Title: ppsA (Phosphoenolpyruvate synthase) in Escherichia coli

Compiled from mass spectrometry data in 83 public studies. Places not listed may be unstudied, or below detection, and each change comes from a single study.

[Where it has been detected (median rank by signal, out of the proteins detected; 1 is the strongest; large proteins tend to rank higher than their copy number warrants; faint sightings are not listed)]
  cultured cells (Escherichia coli with Piromyces finnis) | rank 68 of 1600 (1 study)
  biofilm | rank 250 of 2100 (2 studies, 170 to 340)
  cultured cells | rank 240 of 1600 (67 studies, middle half 150 to 410)
  cultured cells (Escherichia coli with Escherichia phage hildybeyeler) | rank 370 of 2400 (1 study)
  cultured cells (Escherichia coli with Escherichia virus T7) | rank 560 of 2700 (1 study)
  adhered cells | rank 440 of 1000 (1 study)
  SNU-C5 cells (Homo sapiens with Escherichia coli) | rank 4700 of 9100 (1 study)

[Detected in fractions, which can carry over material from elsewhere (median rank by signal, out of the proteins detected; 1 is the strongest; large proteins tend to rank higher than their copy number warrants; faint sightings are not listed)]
  colony biofilm, outer membrane and extracellular matrix | rank 58 of 610 (1 study)
  cultured cells, soluble high molecular weight fraction | rank 140 of 1800 (1 study)
  culture medium (Escherichia phage lambda with Escherichia coli) | rank 140 of 1500 (1 study)
  cultured cells, membrane vesicles | rank 190 of 1500 (1 study)
  cultured cells, membrane vesicles, gradient fraction 8 | rank 230 of 2000 (1 study)
  cultured cells, membrane vesicles, gradient fraction 10 | rank 190 of 1100 (1 study)
  cultured cells, membrane vesicles, gradient fraction 11 | rank 250 of 1900 (1 study)
  cultured cells, Tris-soluble fraction | rank 190 of 830 (1 study)
  cultured cells, protein aggregates | rank 340 of 2400 (1 study)
  cultured cells, Tris/SDS-soluble fraction | rank 180 of 650 (1 study)
  cultured cells, membrane vesicles, gradient fraction 7 | rank 340 of 2000 (1 study)
  cultured cells, membranes | rank 310 of 1600 (2 studies, 240 to 390)
  cultured cells, soluble fraction | rank 370 of 2100 (1 study)
  cultured cells, insoluble fraction | rank 310 of 1200 (2 studies, 76 to 540)
  cultured cells, inclusion bodies | rank 340 of 1100 (1 study)
  cultured cells, membrane vesicles, gradient fraction 6 | rank 520 of 2000 (1 study)

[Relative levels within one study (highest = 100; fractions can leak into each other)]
  fractions of cultured cells: membrane vesicles 100, membrane vesicles, gradient fraction 8 99, membrane vesicles, gradient fraction 11 86, membrane vesicles, gradient fraction 10 80, down to membrane vesicles, gradient fraction 4 38

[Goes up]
  L31 deletion vs wild type, in Escherichia coli K-12 MG1655 cells: 3.3-fold (n=3)
  dnaKJ deletion vs wild type, in Escherichia coli MG1655 cells grown in LB: 1.8-fold (n=2)
  dnaKJ and lon deletion vs wild type, in Escherichia coli MG1655 cells grown in LB: 1.9-fold (n=2)
  ssrA deletion vs wild type, mid-log in LB, in Escherichia coli BW25113 cultures: 1.8-fold (n=3)
  ssrA deletion vs wild type, both with pMW118 vector, in Escherichia coli BW25113 cultures carrying the pMW118 vector: 2.2-fold (n=3)
  aerobic vs anaerobic growth, wild type, in uropathogenic Escherichia coli CFT073 cells grown in MOPS glucose minimal medium: 4.1-fold (n=3)
  aerobic vs anaerobic growth, wild type, in Escherichia coli K-12 MG1655 cells grown in MOPS glucose minimal medium: 2.7-fold (n=3)
  exponential phase vs lag phase, in Escherichia coli K-12 DH5α cells grown in M9LB medium: 1.5-fold (n=3)
  tusA deletion vs wild type, in Escherichia coli BW25113 cells grown anaerobically in LB with nitrate: 1.6-fold (n=3)
  0.95 mM glyphosate from start (chronic) vs vehicle control, in Escherichia coli K-12 MG1655 cultures in minimal medium: 1.5-fold (n=3)
  evolved clones after 18 rounds of adaptive evolution vs starting unevolved strain, in engineered fermentation-deficient Escherichia coli CM15 strain expressing the rBOX fatty-alcohol pathway, grown on glucose in M9 medium: 4.1-fold (n=3)
  Resc4 expression vs natural metC expression, in soluble fraction of E. coli delta metC cells grown in minimal medium to stationary phase: 1.6-fold (n=3)
  EPEC-1 TirAA infection (2 h) vs uninfected, in human SNU-C5 colorectal cancer cells: 19-fold (n=2)

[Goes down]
  pta mutant vs wild type, in Escherichia coli cells: 1.6-fold (n=3)
  combined ettA, uup, yheS and ybiT deletion vs wild type, in Escherichia coli BW25113 total proteome: 1.8-fold (n=2)
  90 min outgrowth vs stationary phase (0 min), in Escherichia coli K-12 cells growing in LB: 4.4-fold (n=2)
  early stationary phase vs exponential phase, in Escherichia coli K-12 DH5α cells grown in M9LB medium: 1.5-fold (n=3)
  hfq deletion vs wild type, in Escherichia coli K-12 MG1655 cells grown in Gutnick minimal medium and nitrogen-starved for 24 h: 1.5-fold (n=3)
  nitroxoline-resistant mutant M10 vs wild type, in Escherichia coli ATCC 25922 grown to early stationary phase in Mueller-Hinton broth: 2-fold (n=4)
  5x rnpA49 amplification vs rnpA49 parent, both at 40 C, in Escherichia coli K-12 MG1655 cultures: 1.4-fold (n=2)
  corramycin (0.125x MIC) vs DMSO, in Escherichia coli ATCC 25922 cells grown in LB to early stationary phase: 1.7-fold (n=4)

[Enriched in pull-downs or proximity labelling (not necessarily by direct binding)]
  phosphohistidine analog probe pull-down vs methyl control probe pull-down, in photoaffinity probe streptavidin pull-downs from Escherichia coli K-12 lysate: 8.6-fold (n=3)